== Ras-related protein Rab-32 (RAB32) in Homo sapiens (entries 1 to 228 of 686) ==

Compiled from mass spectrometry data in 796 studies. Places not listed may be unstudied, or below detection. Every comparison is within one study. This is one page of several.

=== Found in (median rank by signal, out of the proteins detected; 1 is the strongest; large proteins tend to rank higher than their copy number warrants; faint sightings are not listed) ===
skin-derived mast cells  no. 140 of 4100 (1 study)
skin mast cells  no. 210 of 2900 (1 study)
microglia  no. 380 of 7200 (1 study)
adipose tissue mast cells  no. 270 of 3000 (1 study)
AGS cells  no. 360 of 5300 (3 studies, 260 to 3900)
RCC4 cells  no. 460 of 6300 (1 study)
iPSC-derived microglia  no. 440 of 4800 (4 studies, 320 to 640)
hepatic stellate cells  no. 580 of 6400 (1 study)
MNT-1 cells  no. 610 of 5800 (2 studies, 150 to 1100)
SU.86.86 cells  no. 780 of 7900 (1 study)
kidney tubular epithelial cells  no. 850 of 9200 (1 study)
SK-MEL-28 cells  no. 740 of 7000 (2 studies, 500 to 980)
platelets  no. 500 of 3100 (7 studies, 260 to 910)
blood platelets  no. 460 of 2600 (4 studies, 280 to 1400)
451Lu cells  no. 590 of 4000 (1 study)
monocytes (Homo sapiens with Zika virus)  no. 510 of 2800 (1 study)
OMM2.5 cells  no. 550 of 3400 (1 study)
proximal tubular epithelial cells  no. 760 of 6400 (1 study)
gingival fibroblasts (Homo sapiens with Human alphaherpesvirus 1)  no. 700 of 5200 (1 study)
BT-549 cells  no. 830 of 7000 (3 studies, 690 to 1800)
SW1990 cells  no. 850 of 7000 (1 study)
AML cells  no. 790 of 6000 (3 studies, 570 to 2600)
iPSC-derived macrophages  no. 700 of 4500 (4 studies, 630 to 1000)
bone marrow stromal stem cells  no. 640 of 3700 (1 study)
peripheral blood AML blasts  no. 790 of 5500 (1 study)
ARPE-19 cells  no. 900 of 6600 (2 studies, 740 to 1000)
NCI-H1975 cells  no. 1000 of 7900 (1 study)
bone marrow  no. 720 of 3800 (2 studies, 490 to 940)
IMR-90 cells  no. 1000 of 7500 (1 study)
liver sinusoidal endothelial cells  no. 980 of 6800 (1 study)
SK-MEL-2 cells  no. 960 of 6600 (1 study)
low-density neutrophils  no. 680 of 3200 (1 study)
BLM cells  no. 1100 of 7700 (1 study)
UMRC-2 cells  no. 610 of 2400 (1 study)
SNU-387 cells  no. 990 of 6300 (2 studies, 990 to 1000)
Mono-Mac-6 cells  no. 970 of 6000 (1 study)
vertebra  no. 950 of 5700 (1 study)
bladder cancer cell lines  no. 880 of 4900 (1 study)
blood neutrophils  no. 770 of 3500 (10 studies, middle half 530 to 780)
leukemic stem/progenitor cells  no. 1200 of 7800 (1 study)
U-87 MG cells  no. 940 of 5200 (4 studies, 600 to 1400)
neutrophils  no. 730 of 3100 (4 studies, 510 to 1100)
MM6 cells  no. 1000 of 5900 (1 study)
CuFi-5 cells  no. 810 of 3700 (1 study)
U251 cells  no. 990 of 5400 (3 studies, 800 to 1800)
N/TERT-1 keratinocytes  no. 1100 of 6900 (1 study)
AC16 cells  no. 1100 of 6500 (2 studies, 660 to 1500)
cholangiocytes  no. 1200 of 7500 (1 study)
dermal fibroblasts  no. 1000 of 5700 (9 studies, middle half 700 to 1700)
glioblastoma primary cells  no. 780 of 3200 (1 study)
peripheral blood leukemia cells  no. 1000 of 5600 (3 studies, 920 to 1100)
MEL202 R625G-DEG cells  no. 1300 of 7900 (1 study)
pelvis  no. 1100 of 5400 (1 study)
MFM223 and MDA-MB-231 cells  no. 1200 of 6900 (1 study)
melanoma  no. 1100 of 6100 (2 studies, 910 to 1300)
astrocytes  no. 910 of 4000 (3 studies, 780 to 1000)
iris  no. 760 of 2800 (1 study)
tumor pericytes  no. 1100 of 5600 (1 study)
GAMG cells  no. 1200 of 7000 (2 studies, 880 to 1500)
cardiac endothelial cells  no. 1300 of 8400 (1 study)
cervical squamous cell carcinoma cells  no. 1200 of 6300 (1 study)
SK-MEL-239 cells  no. 1000 of 4700 (1 study)
olfactory neuroepithelial cells  no. 820 of 2900 (1 study)
kidney endothelial cells  no. 1400 of 8500 (1 study)
AML blasts  no. 1200 of 5800 (2 studies, 1100 to 1200)
lung endothelial cells  no. 1400 of 8500 (1 study)
brain microvascular endothelial cells  no. 1100 of 4900 (5 studies, 830 to 1500)
blood outgrowth endothelial cells  no. 1400 of 8300 (1 study)
MEG-01 cells  no. 1300 of 7300 (2 studies, 1100 to 1500)
meibomian gland carcinoma cells  no. 950 of 3800 (1 study)
OMM2.3 cells  no. 910 of 3300 (1 study)
skeletal muscle myotubes  no. 940 of 3400 (2 studies, 760 to 1100)
kidney  no. 1100 of 4500 (3 studies, 1000 to 3000)
LX-2 cells  no. 1400 of 7300 (2 studies, 1300 to 1500)
macrophages  no. 990 of 3600 (2 studies, 970 to 1000)
Tig120 fibroblasts  no. 970 of 3500 (1 study)
brain endothelial cells  no. 1500 of 8500 (1 study)
aortic endothelial cells  no. 1300 of 6100 (2 studies, 1100 to 1500)
MUTZ-3 cells  no. 1100 of 4200 (1 study)
lentoid bodies  no. 1600 of 8700 (1 study)
HUVEC  no. 1300 of 6300 (6 studies, 650 to 1900)
DKFZ-BT66 cells  no. 1300 of 5700 (1 study)
WM239A cells  no. 1500 of 7200 (1 study)
lung microvascular endothelial cells  no. 1200 of 4600 (1 study)
iPSC-derived endothelial cells  no. 1400 of 6700 (1 study)
peripheral blood leukocytes  no. 1100 of 4100 (1 study)
fibroblasts  no. 1300 of 5700 (6 studies, 530 to 3100)
endothelial cells  no. 1200 of 4300 (1 study)
CD34+ bone marrow cells  no. 1100 of 4100 (1 study)
astrocytes (Homo sapiens with Human immunodeficiency virus 1 with Severe acute respiratory syndrome coronavirus 2)  no. 1300 of 5600 (1 study)
astrocytes (Homo sapiens with Severe acute respiratory syndrome coronavirus 2)  no. 1300 of 5600 (1 study)
CHME3 cells  no. 1100 of 3800 (1 study)
pancreatic tumor  no. 1600 of 7600 (3 studies, 1500 to 5000)
liver endothelial cells  no. 1600 of 8400 (1 study)
HT-1080 cells  no. 1600 of 8200 (3 studies, 1600 to 2900)
H226 cells  no. 1000 of 3100 (1 study)
peripheral blood mononuclear cells  no. 1400 of 6100 (4 studies, 760 to 1500)
HPNE cells  no. 1300 of 4900 (1 study)
sputum  no. 920 of 2600 (1 study)
Hs 578T cells  no. 1400 of 5800 (1 study)
trophectoderm stem cells  no. 1000 of 3000 (1 study)
vertebral bone marrow  no. 510 of 760 (1 study)
HLE-B3 cells  no. 1200 of 4600 (1 study)
osteoblasts  no. 1600 of 7100 (1 study)
SK-HEP-1 cells  no. 1100 of 3600 (1 study)
WI-38 cells  no. 940 of 2500 (1 study)
occipital artery  no. 1200 of 4200 (1 study)
liver spheroids  no. 1400 of 5900 (1 study)
EOL-1 cells  no. 1400 of 5900 (1 study)
SK-MEL-147 cells  no. 1700 of 8000 (1 study)
monocyte-derived macrophages  no. 1300 of 5000 (8 studies, middle half 880 to 1600)
monocyte-derived mature dendritic cells (Homo sapiens with Human alphaherpesvirus 1)  no. 1200 of 3900 (1 study)
liver metastasis  no. 1600 of 7000 (1 study)
MRC-5 cells  no. 1300 of 4700 (2 studies, 910 to 1700)
vertebra bone marrow  no. 1400 of 5400 (1 study)
podocytes  no. 1000 of 2900 (1 study)
HMEC-1 cells  no. 1100 of 3300 (1 study)
iPSC-derived retinal pigment epithelium  no. 1700 of 7600 (1 study)
ERα-CALUX cells  no. 1300 of 4700 (1 study)
Patu-T cells  no. 1000 of 2800 (1 study)
endothelial colony forming cells  no. 1800 of 8300 (1 study)
limbal epithelial stem cells  no. 1200 of 4100 (1 study)
OV231 cells  no. 1700 of 7200 (1 study)
mature monocyte-derived dendritic cells  no. 1200 of 3800 (1 study)
3D bone model  no. 1100 of 3300 (1 study)
mobilized peripheral blood CD34+ cells  no. 1800 of 8300 (1 study)
hepatocyte spheroids  no. 1100 of 3200 (3 studies, 1000 to 1700)
monocytes  no. 1100 of 2800 (3 studies, 460 to 1100)
skull  no. 1300 of 4200 (2 studies, 1100 to 1500)
Huh7 cells  no. 1700 of 7500 (8 studies, middle half 1300 to 2400)
HFF-1 cells (Homo sapiens with Human betaherpesvirus 5)  no. 1400 of 5100 (1 study)
SKM-1 cells  no. 1600 of 6000 (1 study)
BEAS-2B cells  no. 1500 of 5200 (2 studies, 1200 to 1700)
hTERT RPE-1 cells  no. 1700 of 7100 (3 studies, 1500 to 2500)
skin  no. 1400 of 4700 (3 studies, 1100 to 2400)
valve interstitial cells  no. 1800 of 7600 (1 study)
myospheres  no. 1000 of 2500 (1 study)
rectal cancer  no. 1300 of 4000 (1 study)
HBLAK cells  no. 1000 of 2400 (1 study)
pelvis bone marrow  no. 1500 of 5500 (1 study)
bronchial epithelial cells (Homo sapiens with Severe acute respiratory syndrome-related coronavirus)  no. 1500 of 5400 (1 study)
acute myeloid leukemia cells  no. 1400 of 4300 (1 study)
MKN45 cells  no. 1000 of 2400 (1 study)
MIA PaCa-2 cells  no. 1600 of 5600 (8 studies, middle half 1300 to 2600)
amniotic fluid cells  no. 1100 of 2700 (1 study)
UPMD2 cells  no. 1200 of 3200 (1 study)
JHOC-5 cells  no. 1700 of 6900 (2 studies, 1400 to 2100)
dental pulp stem cells  no. 1400 of 4400 (1 study)
monocyte-derived mature dendritic cells  no. 1300 of 3900 (1 study)
mature monocyte-derived dendritic cells (Homo sapiens with human herpesvirus 2)  no. 1300 of 3800 (1 study)
bronchial epithelial cells (Homo sapiens with Severe acute respiratory syndrome coronavirus 2)  no. 1600 of 5400 (1 study)
HCCLM3 cells  no. 1600 of 5800 (1 study)
KGN cells  no. 1400 of 4100 (3 studies, 1300 to 1400)
craniopharyngioma  no. 1500 of 5300 (1 study)
THP-1 macrophages  no. 1600 of 5200 (8 studies, middle half 1500 to 1900)
SaOS-2 cells  no. 1600 of 5400 (2 studies)
monocyte-derived mature dendritic cells (Homo sapiens with Human alphaherpesvirus 2)  no. 1400 of 3900 (1 study)
HSMM-C3 cells  no. 1400 of 4100 (1 study)
A549-ACE2 cells (Homo sapiens with Severe acute respiratory syndrome-related coronavirus)  no. 1700 of 5700 (1 study)
HFF-1 cells  no. 1500 of 4700 (4 studies, 810 to 2100)
UM-UC-3 cells  no. 1400 of 4100 (2 studies, 1100 to 1800)
iPSC-derived myoblasts  no. 1700 of 5700 (1 study)
OVCAR-3 cells  no. 2100 of 8700 (2 studies)
gingival crevicular fluid (Homo sapiens with microbial community)  no. 1100 of 2500 (1 study)
DKFZ-BT40 cells  no. 1700 of 5600 (1 study)
RPE1 cells  no. 1500 of 4600 (3 studies, 1400 to 2000)
Panc-1 cells  no. 1900 of 7200 (4 studies, 1700 to 2100)
intermediate monocytes  no. 1500 of 4100 (1 study)
A549 cells (Homo sapiens with Influenza B virus)  no. 1700 of 5300 (1 study)
bronchial epithelial cells  no. 1600 of 4600 (2 studies, 1500 to 1700)
K029A cells  no. 1900 of 6600 (1 study)
surgical drain fluid  no. 950 of 1700 (1 study)
MRC-5 cells (Homo sapiens with Simian adenovirus Y25 with Severe acute respiratory syndrome coronavirus 2)  no. 1800 of 5900 (1 study)
BT12 cells  no. 1100 of 2400 (1 study)
esophagus  no. 1000 of 1900 (3 studies, 930 to 2500)
A549-ACE2 cells  no. 1800 of 6000 (2 studies, 1700 to 2000)
dermal microvascular endothelial cells  no. 1900 of 6700 (2 studies, 1800 to 2000)
cancer-associated fibroblasts  no. 1900 of 6700 (2 studies, 1600 to 2300)
EA.hy926 cells  no. 2100 of 7900 (2 studies, 1400 to 2800)
HepG2 cells  no. 1900 of 6200 (19 studies, middle half 1600 to 2600)
colon goblet cells  no. 2000 of 6800 (1 study)
HaCaT cells  no. 2000 of 7100 (4 studies, 660 to 3400)
retinal pigment epithelium  no. 2000 of 7100 (1 study)
A549-ACE2 cells (Homo sapiens with Severe acute respiratory syndrome coronavirus 2)  no. 1900 of 6000 (2 studies, 1700 to 2000)
OCI-AML5 cells  no. 1900 of 5900 (1 study)
DAOY cells  no. 1900 of 5900 (2 studies, 1000 to 2700)
coronary artery smooth muscle cells  no. 1500 of 3600 (2 studies, 1300 to 1600)
OECM-1 cells  no. 2000 of 6700 (1 study)
H4 cells  no. 1700 of 5100 (1 study)
U2OS cells  no. 1900 of 6400 (15 studies, middle half 1300 to 2400)
A549 cells (Homo sapiens with Simian adenovirus Y25 with Severe acute respiratory syndrome coronavirus 2)  no. 1900 of 6400 (1 study)
NCI-H292 cells  no. 1900 of 6000 (1 study)
HBEC3-KT cells  no. 1700 of 4600 (1 study)
PNT1A cells  no. 1800 of 5300 (1 study)
pericytes  no. 2000 of 6500 (1 study)
cardiac fibroblasts  no. 1400 of 3200 (2 studies, 1300 to 1500)
umbilical vein endothelial cells  no. 1900 of 5600 (4 studies, 970 to 2600)
mesenchymal stem cells  no. 1800 of 5100 (4 studies, 490 to 3700)
keratinocytes  no. 1600 of 4000 (5 studies, 1300 to 2200)
pancreatic stellate cells  no. 1600 of 4200 (1 study)
adrenal gland  no. 1900 of 5600 (2 studies, 1400 to 2400)
bile duct  no. 1700 of 4600 (1 study)
coronary artery endothelial cells  no. 1800 of 4800 (1 study)
myoblasts (Homo sapiens with Zika virus)  no. 1500 of 3300 (1 study)
MelJuSo cells  no. 2100 of 6700 (1 study)
cardiac organoids  no. 1800 of 5200 (2 studies, 1600 to 2100)
SF188 cells  no. 1300 of 2800 (1 study)
drain fluid  no. 980 of 1500 (1 study)
low-grade serous ovarian cancer cells  no. 1500 of 3400 (1 study)
bone marrow mesenchymal stem cells  no. 1900 of 5500 (2 studies, 1700 to 2200)
LPS141 cells  no. 2100 of 6600 (1 study)
pancreatic ductal adenocarcinoma xenograft (Homo sapiens with Mus musculus)  no. 1400 of 2800 (1 study)
pleura  no. 1900 of 5500 (1 study)
SUM159PT cells  no. 1900 of 5600 (5 studies, 890 to 2300)
thrombus  no. 1100 of 1800 (2 studies, 710 to 1500)
HGEK-16 gingival keratinocytes (Homo sapiens with Aggregatibacter aphrophilus)  no. 1500 of 3300 (1 study)
lung tumor  no. 2100 of 6600 (3 studies, 2000 to 2300)
SK-OV-3 cells  no. 1700 of 4400 (4 studies, 1100 to 2600)
92-1 cells  no. 1400 of 2900 (1 study)
MCF10A cells  no. 2100 of 6300 (7 studies, 1800 to 2600)
H1299 cells  no. 2300 of 7300 (3 studies, 1700 to 2500)
fibroblasts (Homo sapiens with Human betaherpesvirus 5)  no. 2200 of 6900 (1 study)
pericytes (Homo sapiens with Human immunodeficiency virus 1 with Severe acute respiratory syndrome coronavirus 2)  no. 2200 of 6500 (1 study)
HGEK-16 gingival keratinocytes (Homo sapiens with Aggregatibacter actinomycetemcomitans)  no. 1600 of 3300 (1 study)
skin fibroblasts  no. 1700 of 4100 (9 studies, middle half 1200 to 1900)
dermal lymphatic endothelial cells  no. 1800 of 4600 (1 study)
bone marrow mesenchymal stromal cells  no. 1900 of 4800 (2 studies, 1200 to 2600)
breast tumor  no. 2200 of 6700 (1 study)